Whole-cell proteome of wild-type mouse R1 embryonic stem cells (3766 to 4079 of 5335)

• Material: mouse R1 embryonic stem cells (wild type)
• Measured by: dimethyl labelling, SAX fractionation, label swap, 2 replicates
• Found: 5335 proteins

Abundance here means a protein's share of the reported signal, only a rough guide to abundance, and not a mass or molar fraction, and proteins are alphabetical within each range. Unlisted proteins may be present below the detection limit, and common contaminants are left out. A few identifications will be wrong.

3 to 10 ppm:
• 1810030O07Rik Uncharacterized protein CXorf38 homolog
• Abcg2 Broad substrate specificity ATP-binding cassette transporter ABCG2
• Abhd11 sn-1-specific diacylglycerol lipase ABHD11
• Abi3 ABI gene family member 3
• Acat1 Acetyl-CoA acetyltransferase, mitochondrial
• Acot2/Acot1 Acyl-coenzyme A thioesterase 2, mitochondrial
• Actr10 Actin-related protein 10
• Adar Double-stranded RNA-specific adenosine deaminase
• Agrn Agrin
• Ahsa2 Activator of 90 kDa heat shock protein ATPase homolog 2
• Ajuba LIM domain-containing protein ajuba
• Alas1 5-aminolevulinate synthase, non-specific, mitochondrial
• Aldoc Fructose-bisphosphate aldolase C
• Alkbh5 RNA demethylase ALKBH5
• Alms1 Centrosome-associated protein ALMS1
• Ambra1 Activating molecule in BECN1-regulated autophagy protein 1
• Anapc10 Anaphase-promoting complex subunit 10
• Ankzf1 tRNA endonuclease ANKZF1
• Ap3s1 AP-3 complex subunit sigma-1
• Apaf1 Apoptotic protease-activating factor 1
• Arfgap3 ADP-ribosylation factor GTPase-activating protein 3
• Arfgef1 Brefeldin A-inhibited guanine nucleotide-exchange protein 1
• Arl6ip5 PRA1 family protein 3
• Asap1 Arf-GAP with SH3 domain, ANK repeat and PH domain-containing protein 1
• Asb6 Ankyrin repeat and SOCS box protein 6
• Atp13a3 Polyamine-transporting ATPase 13A3
• Atp5f1e ATP synthase F(1) complex subunit epsilon, mitochondrial
• Atxn7l3b Ataxin-7-like protein 3B
• Bend3 BEN domain-containing protein 3
• Bicd2 Protein bicaudal D homolog 2
• Borcs5 BLOC-1-related complex subunit 5
• Brca1 Breast cancer type 1 susceptibility protein homolog
• Bsdc1 BSD domain-containing protein 1
• Ca13 Carbonic anhydrase 13
• Camsap1 Calmodulin-regulated spectrin-associated protein 1
• Camsap3 Calmodulin-regulated spectrin-associated protein 3
• Ccdc90b Coiled-coil domain-containing protein 90B, mitochondrial
• Ccm2 Cerebral cavernous malformations protein 2 homolog
• Ccnl2 Cyclin-L2
• Ccnt1 Cyclin-T1
• Ccs Copper chaperone for superoxide dismutase
• Cd151 CD151 antigen
• Cdk13 Cyclin-dependent kinase 13
• Cdk18 Cyclin-dependent kinase 18
• Cdkal1 Threonylcarbamoyladenosine tRNA methylthiotransferase
• Cdkn2aip CDKN2A-interacting protein
• Cep170 Centrosomal protein of 170 kDa
• Chchd5 Coiled-coil-helix-coiled-coil-helix domain-containing protein 5
• Chlsn Cholesin
• Chmp4c Charged multivesicular body protein 4c
• Ciao3 Cytosolic iron-sulfur assembly component 3
• Clgn Calmegin
• Clk3 Dual specificity protein kinase CLK3
• Clk4/Clk1 Dual specificity protein kinase CLK4
• Cmas N-acylneuraminate cytidylyltransferase
• Cmya5 Cardiomyopathy-associated protein 5
• Coa5 Cytochrome c oxidase assembly factor 5
• Commd8 COMM domain-containing protein 8
• Cops7b COP9 signalosome complex subunit 7b
• Cox7c Cytochrome c oxidase subunit 7C, mitochondrial
• Cpped1 Serine/threonine-protein phosphatase CPPED1
• Creld1 Protein disulfide isomerase Creld1
• Cripto Teratocarcinoma-derived growth factor
• Crot Peroxisomal carnitine O-octanoyltransferase
• Csad Cysteine sulfinic acid decarboxylase
• Cuedc2 CUE domain-containing protein 2
• Cxadr Coxsackievirus and adenovirus receptor homolog
• Cyb5r4 Cytochrome b5 reductase 4
• Cybc1 Cytochrome b-245 chaperone 1
• Dapk3 Death-associated protein kinase 3
• Ddc Aromatic-L-amino-acid decarboxylase
• Ddrgk1 DDRGK domain-containing protein 1
• Ddx19b RNA helicase
• Dennd10 DENN domain-containing protein 10
• Dgcr8 Microprocessor complex subunit DGCR8
• Dguok Deoxyguanosine kinase, mitochondrial
• Dhx40 Probable ATP-dependent RNA helicase DHX40
• Diablo Diablo IAP-binding mitochondrial protein
• Dlgap4 Disks large-associated protein 4
• Dmtn Dematin
• Dnajc6 Auxilin
• Dpm3 Dolichol-phosphate mannosyltransferase subunit 3
• Dtnb Dystrobrevin beta
• Dyrk1a Dual specificity tyrosine-phosphorylation-regulated kinase 1A
• Dzip3 E3 ubiquitin-protein ligase DZIP3
• Edem3 ER degradation-enhancing alpha-mannosidase-like protein 3
• Eif4enif1 Eukaryotic translation initiation factor 4E transporter
• Elavl2 ELAV-like protein
• Ep400 E1A-binding protein p400
• Ephx2 Bifunctional epoxide hydrolase 2
• Erlec1 Endoplasmic reticulum lectin 1
• Ethe1 Persulfide dioxygenase ETHE1, mitochondrial
• Exd2 Exonuclease 3'-5' domain-containing protein 2
• Exo1 Exonuclease 1
• Exosc6 Exosome complex component MTR3
• Ezh2 Histone-lysine N-methyltransferase EZH2
• Faim Fas apoptotic inhibitory molecule 1
• Fbxo3 F-box only protein 3
• Fbxo42 F-box only protein 42
• Fbxo6 F-box only protein 6
• Fig4 Polyphosphoinositide phosphatase
• Fkbp10 Peptidyl-prolyl cis-trans isomerase FKBP10
• Flii Protein flightless-1 homolog
• Flnc Filamin-C
• Flot2 Flotillin-2
• Fmr1 Fragile X messenger ribonucleoprotein 1
• Galnt1 Polypeptide N-acetylgalactosaminyltransferase 1
• Gba1 Lysosomal acid glucosylceramidase
• Gca Grancalcin
• Ggnbp2 Gametogenetin-binding protein 2
• Ggps1 Geranylgeranyl pyrophosphate synthase
• Gla Alpha-galactosidase A
• Gls2 Glutaminase liver isoform, mitochondrial
• Gmeb1 Glucocorticoid modulatory element-binding protein 1
• Gmeb2 Glucocorticoid modulatory element-binding protein 2
• Gmpr2 GMP reductase 2
• Gnpda2 Glucosamine-6-phosphate deaminase 2
• Gosr2 Golgi SNAP receptor complex member 2
• Grk6 G protein-coupled receptor kinase 6
• Gse1 Genetic suppressor element 1
• Gspt2 Eukaryotic peptide chain release factor GTP-binding subunit ERF3B
• H13 H13 protein
• H1f10 H1 histone family, member X
• Hikeshi Protein Hikeshi
• Hltf Helicase-like transcription factor
• Hsbp1 Heat shock factor-binding protein 1
• Hspa13 Heat shock 70 kDa protein 13
• Ifrd1 Interferon-related developmental regulator 1
• Ift20 Intraflagellar transport protein 20 homolog
• Ift22 Intraflagellar transport protein 22 homolog
• Ift46 Intraflagellar transport protein 46 homolog
• Ipo13 Importin-13
• Iscu Iron-sulfur cluster assembly enzyme ISCU
• Itsn1 Intersectin-1
• Kiaa2013 Uncharacterized protein KIAA2013
• Kif3b Kinesin-like protein KIF3B
• Kin DNA/RNA-binding protein KIN17
• Kti12 Protein KTI12 homolog
• Kyat1 Kynurenine--oxoglutarate transaminase 1
• Larp4b La-related protein 4B
• Leng8 Leukocyte receptor cluster member 8 homolog
• Lhpp Phospholysine phosphohistidine inorganic pyrophosphate phosphatase
• Lmf2 Lipase maturation factor 2
• Lrch1 Leucine-rich repeat and calponin homology domain-containing protein 1
• Lrp1 Prolow-density lipoprotein receptor-related protein 1
• Lyrm4 LYR motif-containing protein 4
• Mad2l1bp MAD2L1-binding protein
• Maea E3 ubiquitin-protein transferase MAEA
• Mak16 Protein MAK16 homolog
• Man2a1 Alpha-mannosidase 2
• Man2c1 Alpha-mannosidase 2C1
• Maob Amine oxidase [flavin-containing] B
• Map3k7 Mitogen-activated protein kinase kinase kinase 7
• Marcks Myristoylated alanine-rich C-kinase substrate
• Mark3 MAP/microtubule affinity-regulating kinase 3
• Mastl Serine/threonine-protein kinase greatwall
• Mcm8 DNA helicase MCM8
• Mcrip1 Mapk-regulated corepressor-interacting protein 1
• Med12 Mediator of RNA polymerase II transcription subunit 12
• Med15 Mediator of RNA polymerase II transcription subunit 15
• Med31 Mediator of RNA polymerase II transcription subunit 31
• Med6 Mediator of RNA polymerase II transcription subunit 6
• Mettl27 Methyltransferase like 27
• Mgmt Methylated-DNA--protein-cysteine methyltransferase
• Mindy3 Ubiquitin carboxyl-terminal hydrolase MINDY-3
• Mmtag2 Multiple myeloma tumor-associated protein 2 homolog
• Mnd1 Meiotic nuclear division protein 1 homolog
• Mpp7 MAGUK p55 subfamily member 7
• Mras Ras-related protein M-Ras
• Mrpl16 Large ribosomal subunit protein uL16m
• Mrpl20 Large ribosomal subunit protein bL20m
• Mrpl21 Large ribosomal subunit protein bL21m
• Mrpl3 Large ribosomal subunit protein uL3m
• Msantd2 Myb/SANT-like DNA-binding domain-containing protein 2
• Mtcl1 Microtubule cross-linking factor 1
• Mtfr1l Mitochondrial fission regulator 1-like
• Mthfr Methylenetetrahydrofolate reductase (NADPH)
• Mtnd1 NADH-ubiquinone oxidoreductase chain 1
• Mto1 5-taurinomethyluridine-[tRNA] synthase subunit MTO1, mitochondrial
• Mtres1 Mitochondrial transcription rescue factor 1
• Myo6 Unconventional myosin-VI
• Naa12 N-terminal amino-acid N(alpha)-acetyltransferase NatA
• Nckipsd NCK-interacting protein with SH3 domain
• Nde1 Nuclear distribution protein nudE homolog 1
• Ndufa5 NADH dehydrogenase [ubiquinone] 1 alpha subcomplex subunit 5
• Ndufb9 NADH dehydrogenase [ubiquinone] 1 beta subcomplex subunit 9
• Ndufs5 NADH dehydrogenase [ubiquinone] iron-sulfur protein 5
• Nipbl Nipped-B-like protein
• Nipsnap2 Protein NipSnap homolog 2
• Noa1 Nitric oxide-associated protein 1
• Nol10 Nucleolar protein 10
• Nrde2 Nuclear exosome regulator NRDE2
• Nsmce3 Non-structural maintenance of chromosomes element 3 homolog
• Nsmce4a Non-structural maintenance of chromosomes element 4
• Nt5e 5'-nucleotidase
• Nusap1 Nucleolar and spindle-associated protein 1
• Odf2 Outer dense fiber protein 2
• Ogfod3 2-oxoglutarate and iron-dependent oxygenase domain-containing protein 3
• Orc4 Origin recognition complex subunit 4
• Otulin Ubiquitin thioesterase otulin
• Pard3 Partitioning defective 3 homolog
• Peg3 Paternally-expressed gene 3 protein
• Pex11b Peroxisomal membrane protein 11B
• Pex13 Peroxisomal membrane protein PEX13
• Phf23 PHD finger protein 23
• Phf3 PHD finger protein 3
• Plcd1 1-phosphatidylinositol 4,5-bisphosphate phosphodiesterase delta-1
• Pld3 5'-3' exonuclease PLD3
• Polr3c DNA-directed RNA polymerase III subunit RPC3
• Polrmt DNA-directed RNA polymerase, mitochondrial
• Pot1 Protection of telomeres protein 1
• Prkab1 5'-AMP-activated protein kinase subunit beta-1
• Prmt6 Protein arginine N-methyltransferase 6
• Ptcd1 Pentatricopeptide repeat-containing protein 1, mitochondrial
• Ptdss1 Phosphatidylserine synthase 1
• Pter N-acetyltaurine hydrolase
• Ptp4a2 Protein tyrosine phosphatase type IVA 2
• Purb Transcriptional regulator protein Pur-beta
• Pygb Glycogen phosphorylase, brain form
• Qprt Nicotinate-nucleotide pyrophosphorylase [carboxylating]
• Rab12 Ras-related protein Rab-12
• Rabepk Rab9 effector protein with kelch motifs
• Rabggtb Geranylgeranyl transferase type-2 subunit beta
• Ralgps2 Ras-specific guanine nucleotide-releasing factor RalGPS2
• Ranbp10 Ran-binding protein 10
• Rap2c Ras-related protein Rap-2c
• Reep4 Receptor expression-enhancing protein 4
• Resf1 Retroelement silencing factor 1
• Rest RE1-silencing transcription factor
• Ric8b Chaperone Ric-8B
• Rigi Antiviral innate immune response receptor RIG-I
• Rnaset2b Ribonuclease T2
• Rnf214 RING finger protein 214
• Rpe Ribulose-phosphate 3-epimerase
• Rsrc1 Serine/Arginine-related protein 53
• Rtn3 Reticulon-3
• Rwdd4 RWD domain-containing protein 4
• Safb2 Scaffold attachment factor B2
• Sap30bp SAP30-binding protein
• Scyl3 Protein-associating with the carboxyl-terminal domain of ezrin
• Sdf2 Stromal cell-derived factor 2
• Sdhaf2 Succinate dehydrogenase assembly factor 2, mitochondrial
• Sdhc Succinate dehydrogenase cytochrome b560 subunit, mitochondrial
• Sec11c Signal peptidase complex catalytic subunit SEC11C
• Senp1 Sentrin-specific protease 1
• Sepsecs O-phosphoseryl-tRNA(Sec) selenium transferase
• Sesn2 Sestrin-2
• Sfxn3 Sideroflexin-3
• Shc1 SHC-transforming protein 1
• Sirt2 NAD-dependent protein deacetylase sirtuin-2
• Ska2 SKA complex subunit 2
• Slc12a2 Solute carrier family 12 member 2
• Slc27a4 Long-chain fatty acid transport protein 4
• Slc35a4
• Slc6a6 Sodium- and chloride-dependent taurine transporter
• Slc9a1 Sodium/hydrogen exchanger 1
• Slfn9 Schlafen family member 9
• Smug1 Single-strand selective monofunctional uracil DNA glycosylase
• Sntb2 Beta-2-syntrophin
• Snx10 Sorting nexin-10
• Spag9 C-Jun-amino-terminal kinase-interacting protein 4
• Sphk2 Sphingosine kinase 2
• Spin1 Spindlin-1
• Stk11 Serine/threonine-protein kinase STK11
• Stn1 CST complex subunit STN1
• Strada STE20-related kinase adapter protein alpha
• Stx18 Syntaxin-18
• Stx4 Syntaxin-4
• Stx5 Syntaxin-5
• Sun2 SUN domain-containing protein 2
• Syne2 Nesprin-2
• Synj1 Synaptojanin-1
• Taf1 Transcription initiation factor TFIID subunit 1
• Tbc1d10a TBC1 domain family member 10A
• Tbc1d23 TBC1 domain family member 23
• Tbcel Tubulin-specific chaperone cofactor E-like protein
• Tbck TBC domain-containing protein kinase-like protein
• Tbpl1 TATA box-binding protein-like 1
• Tdrd12 Putative ATP-dependent RNA helicase TDRD12
• Tdrd3 Tudor domain-containing protein 3
• Thg1l Probable tRNA(His) guanylyltransferase
• Thoc6 THO complex subunit 6 homolog
• Timm17a Mitochondrial import inner membrane translocase subunit Tim17-A
• Timm29 Mitochondrial import inner membrane translocase subunit Tim29
• Tm7sf3 Transmembrane 7 superfamily member 3
• Tmppe Transmembrane protein with metallophosphoesterase domain
• Trappc5 Trafficking protein particle complex subunit 5
• Trim59 Tripartite motif-containing protein 59
• Trmt1l tRNA (guanine(27)-N(2))-dimethyltransferase
• Tusc3 Dolichyl-diphosphooligosaccharide--protein glycosyltransferase subunit TUSC3
• Tyw5 tRNA wybutosine-synthesizing protein 5
• Uap1 UDP-N-acetylhexosamine pyrophosphorylase
• Ubac2 Ubiquitin-associated domain-containing protein 2
• Ube3b Ubiquitin-protein ligase E3B
• Uck1 Uridine-cytidine kinase 1
• Uqcc2 Ubiquinol-cytochrome c reductase complex assembly factor 2
• Usp27x/Usp22 Ubiquitin carboxyl-terminal hydrolase 27
• Uxt Protein UXT
• Virma Protein virilizer homolog
• Vps13a Intermembrane lipid transfer protein VPS13A
• Vps18 Vacuolar protein sorting-associated protein 18 homolog
• Vti1b Vesicle transport through interaction with t-SNAREs homolog 1B
• Wasf2 Actin-binding protein WASF2
• Wdr33 pre-mRNA 3' end processing protein WDR33
• Wdr48 WD repeat-containing protein 48
• Xaf1 XIAP-associated factor 1
• Xrn1 5'-3' exoribonuclease 1
• Zfpl1 Zinc finger protein-like 1
• Znf131 Zinc finger protein 131
• Znf281 Zinc finger protein 281
• Znf568 Zinc finger protein 568
• Znf655 Zinc finger protein 655
• Znf706 Zinc finger protein 706
• Zyg11a Protein zyg-11 homolog A